Glycine max Glucose-1-phosphate adenylyltransferase (LOC100789920)

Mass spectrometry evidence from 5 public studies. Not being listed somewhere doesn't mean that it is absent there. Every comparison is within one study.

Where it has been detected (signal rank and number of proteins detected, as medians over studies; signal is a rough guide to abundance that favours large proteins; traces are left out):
- root | #820 of 5500 (1 study)
- alternative protein food | #1500 of 4300 (1 study)
- seed | #1600 of 3500 (1 study)
- radicle | #1900 of 3100 (1 study)
- leaf | #4700 of 7200 (1 study)